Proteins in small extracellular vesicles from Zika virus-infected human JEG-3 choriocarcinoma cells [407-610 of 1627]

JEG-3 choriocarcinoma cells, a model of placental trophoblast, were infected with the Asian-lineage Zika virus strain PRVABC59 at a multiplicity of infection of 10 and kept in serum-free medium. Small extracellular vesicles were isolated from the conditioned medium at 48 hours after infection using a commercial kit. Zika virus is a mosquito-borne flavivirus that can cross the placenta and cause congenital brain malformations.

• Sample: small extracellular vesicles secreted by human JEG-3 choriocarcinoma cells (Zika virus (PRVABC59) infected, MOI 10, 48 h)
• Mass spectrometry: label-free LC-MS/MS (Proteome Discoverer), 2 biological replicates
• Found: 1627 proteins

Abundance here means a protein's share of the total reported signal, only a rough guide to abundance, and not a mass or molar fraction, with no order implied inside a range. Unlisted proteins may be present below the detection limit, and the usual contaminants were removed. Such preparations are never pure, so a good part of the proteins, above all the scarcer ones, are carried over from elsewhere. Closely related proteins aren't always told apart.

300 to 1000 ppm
• A0A1W2PNV4 (Actin-related protein 2/3 complex subunit 1A)
• ARPC4 (Actin-related protein 2/3 complex subunit 4) [usual location: cytoplasm and cytoskeleton]
• CAPZB (F-actin-capping protein subunit beta)
• CARS1 (Cysteinyl-tRNA synthetase)
• CTNNB1 (Catenin beta-1)
• DUT (Deoxyuridine 5'-triphosphate nucleotidohydrolase, mitochondrial) [usual location: nucleus and mitochondrion]
• EIF3CL (Eukaryotic translation initiation factor 3 subunit C-like protein) [usual location: cytoplasm]
• ERVH48-1 (Suppressyn) [usual location: secreted]
• GLO1 (Lactoylglutathione lyase)
• IGLL5 (Immunoglobulin lambda-like polypeptide 5)
• IPO9 (Importin-9) [usual location: cytoplasm and nucleus]
• KARS1 (Lysine--tRNA ligase) [usual location: cytoplasm and cytosol]
• KHSRP (Far upstream element-binding protein 2) [usual location: nucleus and cytoplasm]
• MATR3 (Matrin-3)
• MCM6 (DNA replication licensing factor MCM6) [usual location: nucleus and chromosome]
• NAGK (N-acetyl-D-glucosamine kinase)
• NAPA (Alpha-soluble NSF attachment protein) [usual location: cell membrane]
• NLRP2 (NACHT, LRR and PYD domains-containing protein 2) [usual location: cytoplasm]
• PAFAH1B1 (Platelet-activating factor acetylhydrolase IB subunit beta) [usual location: cytoplasm and cytoskeleton]
• PCMT1 (Protein-L-isoaspartate(D-aspartate) O-methyltransferase) [usual location: cytoplasm and cytosol]
• PPM1B (Protein phosphatase 1B) [usual location: cytoplasm and cytosol]
• PRPF19 (Pre-mRNA-processing factor 19) [usual location: nucleus and nucleoplasm]
• PSMB6 (Proteasome subunit beta type-6) [usual location: cytoplasm and nucleus]
• RAC1 (Ras-related C3 botulinum toxin substrate 1) [usual location: cell membrane and melanosome]
• RAD23B (UV excision repair protein RAD23 homolog B) [usual location: nucleus and cytoplasm]
• RPS3 (Small ribosomal subunit protein uS3) [usual location: cytoplasm and nucleus]
• RRBP1 (Ribosome-binding protein 1) [usual location: endoplasmic reticulum]
• SF1 (Splicing factor 1) [usual location: nucleus]
• SF3A1 (Splicing factor 3A subunit 1) [usual location: nucleus]
• SF3B1 (Splicing factor 3B subunit 1) [usual location: nucleus]
• SUB1 (Activated RNA polymerase II transcriptional coactivator p15) [usual location: nucleus]
• TCOF1 (Treacle protein) [usual location: nucleus and nucleolus]
• TINAGL1 (Tubulointerstitial nephritis antigen-like) [usual location: secreted]
• UBE2D3 (Ubiquitin-conjugating enzyme E2 D3)
• VPS26A (Vacuolar protein sorting-associated protein 26A) [usual location: cytoplasm and endosome membrane]
• YBX1 (Y-box-binding protein 1) [usual location: cytoplasm and nucleus]

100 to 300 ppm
• ACAT2 (Acetyl-CoA acetyltransferase, cytosolic) [usual location: cytoplasm and cytosol]
• ACP1 (Low molecular weight phosphotyrosine protein phosphatase) [usual location: cytoplasm]
• ADAM10 (Disintegrin and metalloproteinase domain-containing protein 10) [usual location: cell membrane and Golgi]
• ADAMTSL4 (ADAMTS-like protein 4) [usual location: secreted and extracellular space]
• ADK (Adenosine kinase) [usual location: nucleus and cytoplasm]
• AGER (Advanced glycosylation end product-specific receptor)
• AHSA1 (Activator of 90 kDa heat shock protein ATPase homolog 1) [usual location: cytoplasm and cytosol]
• AK2 (Adenylate kinase 2, mitochondrial) [usual location: mitochondrion]
• ALDH7A1 (Alpha-aminoadipic semialdehyde dehydrogenase)
• ALYREF (THO complex subunit 4)
• ANP32A (Acidic leucine-rich nuclear phosphoprotein 32 family member A) [usual location: nucleus and cytoplasm]
• ANXA1 (Annexin A1) [usual location: nucleus and cytoplasm]
• AP1B1 (AP-1 complex subunit beta-1) [usual location: Golgi and cytoplasmic vesicle]
• ARCN1 (Coatomer subunit delta) [usual location: cytoplasm and Golgi]
• ARPC3 (Actin-related protein 2/3 complex subunit 3) [usual location: cytoplasm and cytoskeleton]
• ATP6V1A (V-type proton ATPase catalytic subunit A) [usual location: cytoplasm and cytosol]
• ATP6V1B2 (V-type proton ATPase subunit B, brain isoform) [usual location: apical cell membrane and melanosome]
• BAG3 (BAG family molecular chaperone regulator 3) [usual location: nucleus and cytoplasm]
• CAB39 (Calcium-binding protein 39) [usual location: cytoplasm]
• CALU (Calumenin) [usual location: endoplasmic reticulum and Golgi]
• CAPN1 (Calpain-1 catalytic subunit) [usual location: cytoplasm and cell membrane]
• CARHSP1 (Calcium-regulated heat-stable protein 1) [usual location: cytoplasm and p-body]
• CBS (Cystathionine beta-synthase) [usual location: cytoplasm and nucleus]
• CD81 (Tetraspanin)
• CDC37 (Hsp90 co-chaperone Cdc37) [usual location: cytoplasm]
• CDC42 (Cell division control protein 42 homolog) [usual location: cell membrane and cytoplasm]
• CDK2 (Cyclin-dependent kinase 2) [usual location: cytoplasm and cytoskeleton]
• CEMIP2 (Cell surface hyaluronidase CEMIP2) [usual location: cell membrane]
• CHORDC1 (Cysteine and histidine-rich domain-containing protein 1)
• CNN3 (Calponin-3)
• COPA (Coatomer subunit alpha) [usual location: cytoplasm and Golgi]
• COPB1 (Coatomer subunit beta) [usual location: cytoplasm and Golgi]
• COPB2 (Coatomer subunit beta')
• COPG1 (Coatomer subunit gamma-1) [usual location: cytoplasm and Golgi]
• COPS4 (COP9 signalosome complex subunit 4)
• CSF1R (Receptor protein-tyrosine kinase)
• CTSZ (Cathepsin Z) [usual location: lysosome]
• CYRIB (CYFIP-related Rac1 interactor B) [usual location: membrane and mitochondrion]
• DCTN2 (Dynactin subunit 2)
• DNASE2 (Deoxyribonuclease-2-alpha) [usual location: lysosome]
• ECPAS (Proteasome adapter and scaffold protein ECM29)
• EHD1 (EH domain-containing protein 1)
• EIF2A (Eukaryotic translation initiation factor 2A)
• EIF2B1 (Translation initiation factor eIF2B subunit alpha) [usual location: cytoplasm and cytosol]
• EIF2S3 (Eukaryotic translation initiation factor 2 subunit 3) [usual location: cytoplasm and cytosol]
• EIF3G (Eukaryotic translation initiation factor 3 subunit G) [usual location: cytoplasm and nucleus]
• EIF3J (Eukaryotic translation initiation factor 3 subunit J) [usual location: cytoplasm]
• EIF4H (Eukaryotic translation initiation factor 4H)
• EIF6 (Eukaryotic translation initiation factor 6) [usual location: cytoplasm and nucleus]
• EPHB4 (Receptor protein-tyrosine kinase)
• EXTL2 (Exostosin-like 2) [usual location: endoplasmic reticulum and secreted]
• F11R (Junctional adhesion molecule A) [usual location: cell junction and tight junction]
• FEN1 (Flap endonuclease 1) [usual location: nucleus and nucleolus]
• FH (Fumarate hydratase, mitochondrial) [usual location: mitochondrion and cytoplasm]
• FKBP3 (Peptidyl-prolyl cis-trans isomerase FKBP3) [usual location: nucleus]
• FST (Follistatin) [usual location: secreted and nucleus]
• FUCA2 (Plasma alpha-L-fucosidase) [usual location: secreted]
• GAA (Lysosomal alpha-glucosidase) [usual location: lysosome]
• GALNS (N-acetylgalactosamine-6-sulfatase) [usual location: lysosome]
• GART (Trifunctional purine biosynthetic protein adenosine-3)
• GFPT1 (Glutamine--fructose-6-phosphate transaminase (isomerizing))
• GNPDA1 (Glucosamine-6-phosphate deaminase 1) [usual location: cytoplasm]
• GOLM1 (Golgi membrane protein 1) [usual location: Golgi]
• GRB2 (Growth factor receptor-bound protein 2) [usual location: nucleus and cytoplasm]
• GRHPR (Glyoxylate reductase/hydroxypyruvate reductase)
• GSS (Glutathione synthetase)
• GSTP1 (Glutathione S-transferase P) [usual location: cytoplasm and mitochondrion]
• H0YHG0 (DnaJ homolog subfamily C member 14)
• H1-4 (Histone H1.4) [usual location: nucleus and chromosome]
• H2AC1 (Histone H2A type 1-A) [usual location: nucleus and chromosome]
• H3C15 (Histone H3.2) [usual location: nucleus and chromosome]
• HEXIM1 (Protein HEXIM1) [usual location: nucleus and cytoplasm]
• HK1 (Hexokinase-1) [usual location: mitochondrion and cytoplasm]
• HLA-C (HLA class I histocompatibility antigen, C alpha chain) [usual location: cell membrane and endoplasmic reticulum]
• HMGA1 (High mobility group protein HMG-I/HMG-Y) [usual location: nucleus and chromosome]
• HMGB2 (High mobility group protein B2) [usual location: nucleus and chromosome]
• HMGB3 (High mobility group protein B3) [usual location: nucleus and chromosome]
• HNRNPA3 (Heterogeneous nuclear ribonucleoprotein A3) [usual location: nucleus]
• HNRNPH1 (Heterogeneous nuclear ribonucleoprotein H)
• HNRNPL (Heterogeneous nuclear ribonucleoprotein L) [usual location: nucleus and nucleoplasm]
• HPRT1 (Hypoxanthine-guanine phosphoribosyltransferase) [usual location: cytoplasm]
• HSPA9 (75 kDa glucose-regulated protein)
• ITIH5 (Inter-alpha-trypsin inhibitor heavy chain H5) [usual location: secreted]
• LARS1 (Leucyl-tRNA synthetase)
• LIPA (Lysosomal acid lipase/cholesteryl ester hydrolase)
• MAGOH (Protein mago nashi homolog) [usual location: nucleus and cytoplasm]
• MAT2A (S-adenosylmethionine synthase isoform type-2)
• MTHFD1 (C-1-tetrahydrofolate synthase, cytoplasmic)
• MTREX (Exosome RNA helicase MTR4) [usual location: nucleus and nucleoplasm]
• MYH14 (Myosin-14)
• MYL12B (Myosin regulatory light chain 12B)
• NANS (N-acetylneuraminate-9-phosphate synthase)
• NARS1 (Asparagine--tRNA ligase, cytoplasmic) [usual location: cytoplasm]
• NHERF1 (Na(+)/H(+) exchange regulatory cofactor NHE-RF1) [usual location: cytoplasm and apical cell membrane]
• NONO (Non-POU domain-containing octamer-binding protein)
• NUDT21 (Cleavage and polyadenylation specificity factor subunit 5) [usual location: nucleus and cytoplasm]
• NUDT5 (ADP-sugar pyrophosphatase)
• NUTF2 (Nuclear transport factor 2) [usual location: cytoplasm and cytosol]
• OS9 (Protein OS-9) [usual location: endoplasmic reticulum]
• OSTF1 (Osteoclast-stimulating factor 1) [usual location: cytoplasm]
• PABPC4 (Polyadenylate-binding protein 4) [usual location: cytoplasm]
• PEDS1-UBE2V1 (HCG2044781)
• PFKP (ATP-dependent 6-phosphofructokinase, platelet type) [usual location: cytoplasm]
• PGF (Placenta growth factor)
• PGM3 (Phosphoacetylglucosamine mutase)
• PLOD2 (Procollagen-lysine 5-dioxygenase)
• PPP1CA (Serine/threonine-protein phosphatase PP1-alpha catalytic subunit) [usual location: cytoplasm and nucleus]
• PRDX4 (Peroxiredoxin-4) [usual location: cytoplasm and endoplasmic reticulum]
• PRMT5 (Protein arginine N-methyltransferase 5) [usual location: cytoplasm and nucleus]
• PSMD11 (26S proteasome non-ATPase regulatory subunit 11) [usual location: nucleus and cytoplasm]
• PSMD2 (26S proteasome non-ATPase regulatory subunit 2)
• PSMD5 (26S proteasome non-ATPase regulatory subunit 5)
• PSME2 (Proteasome activator complex subunit 2)
• PSME3 (Proteasome activator complex subunit 3)
• PTPA (Serine/threonine-protein phosphatase 2A activator) [usual location: cytoplasm and nucleus]
• QARS1 (Glutamine--tRNA ligase) [usual location: cytoplasm and cytosol]
• RAB1B (Ras-related protein Rab-1B) [usual location: cytoplasm and membrane]
• REXO2 (Oligoribonuclease, mitochondrial)
• RIPOR1 (Rho family-interacting cell polarization regulator 1)
• RPA1 (Replication protein A 70 kDa DNA-binding subunit) [usual location: nucleus and pml body]
• RPS2 (Small ribosomal subunit protein uS5) [usual location: cytoplasm and nucleus]
• RPS20 (Small ribosomal subunit protein uS10) [usual location: cytoplasm]
• RPS4X (Small ribosomal subunit protein eS4, X isoform) [usual location: cytoplasm and nucleus]
• RPS8 (Small ribosomal subunit protein eS8) [usual location: cytoplasm and membrane]
• RRM1 (Ribonucleoside-diphosphate reductase large subunit) [usual location: cytoplasm]
• RRM2 (Ribonucleoside-diphosphate reductase subunit M2) [usual location: cytoplasm and nucleus]
• RSU1 (Ras suppressor protein 1)
• RTCB (RNA-splicing ligase RtcB homolog) [usual location: nucleus and cytoplasm]
• RTRAF (RNA transcription, translation and transport factor protein) [usual location: nucleus and cytoplasm]
• SBDS (Ribosome maturation protein SBDS) [usual location: cytoplasm and nucleus]
• SEC23B (Protein transport protein Sec23B) [usual location: cytoplasmic vesicle and copii-coated vesicle membrane]
• SEC24C (Protein transport protein Sec24C)
• SEC31A (Protein transport protein Sec31A)
• SEPHS1 (Selenide, water dikinase 1) [usual location: cell membrane and nucleus]
• SEPTIN7 (Septin-7) [usual location: cytoplasm and chromosome]
• SEPTIN9 (Septin-9) [usual location: cytoplasm and cytoskeleton]
• SERPINB1 (Leukocyte elastase inhibitor) [usual location: secreted and cytoplasm]
• SERPINH1 (Serpin H1) [usual location: endoplasmic reticulum]
• SMPDL3A (Cyclic GMP-AMP phosphodiesterase SMPDL3A) [usual location: secreted]
• SNRNP200 (U5 small nuclear ribonucleoprotein 200 kDa helicase) [usual location: nucleus]
• SNX5 (Sorting nexin-5) [usual location: endosome and early endosome]
• SNX6 (Sorting nexin-6) [usual location: early endosome and early endosome membrane]
• SPAG9 (C-Jun-amino-terminal kinase-interacting protein 4) [usual location: cytoplasm and perinuclear region]
• SPTAN1 (Spectrin alpha chain, non-erythrocytic 1) [usual location: cytoplasm and cytoskeleton]
• SRRT (Arsenite-resistance protein 2)
• SSRP1 (FACT complex subunit SSRP1) [usual location: nucleus and nucleolus]
• ST8SIA4 (CMP-N-acetylneuraminate-poly-alpha-2,8-sialyltransferase) [usual location: Golgi and secreted]
• STRAP (Serine-threonine kinase receptor-associated protein) [usual location: cytoplasm and nucleus]
• SWAP70 (Switch-associated protein 70) [usual location: cytoplasm and cell membrane]
• TFG (Protein TFG) [usual location: endoplasmic reticulum]
• TPM3 (Tropomyosin alpha-3 chain)
• TPP2 (Tripeptidyl-peptidase 2)
• TRIM28 (Transcription intermediary factor 1-beta) [usual location: nucleus]
• TSN (Translin) [usual location: cytoplasm and nucleus]
• TUBB3 (Tubulin beta-3 chain) [usual location: cytoplasm and cytoskeleton]
• UBA3 (NEDD8-activating enzyme E1 catalytic subunit)
• UBE2I (SUMO-conjugating enzyme UBC9) [usual location: nucleus and cytoplasm]
• UBE2K (Ubiquitin-conjugating enzyme E2 K) [usual location: cytoplasm]
• UGDH (UDP-glucose 6-dehydrogenase)
• UGGT1 (UDP-glucose:glycoprotein glucosyltransferase 1) [usual location: endoplasmic reticulum]
• USO1 (General vesicular transport factor p115) [usual location: cytoplasm and cytosol]
• UXS1 (UDP-glucuronic acid decarboxylase 1) [usual location: Golgi]
• VARS1 (Valine--tRNA ligase)
• VASN (Vasorin) [usual location: membrane and secreted]
• VASP (Vasodilator-stimulated phosphoprotein) [usual location: cytoplasm and cytoskeleton]
• WARS1 (Tryptophan--tRNA ligase, cytoplasmic) [usual location: cytoplasm]
• XPOT (Exportin-T) [usual location: nucleus and cytoplasm]
• YARS1 (Tyrosine--tRNA ligase, cytoplasmic) [usual location: cytoplasm and nucleus]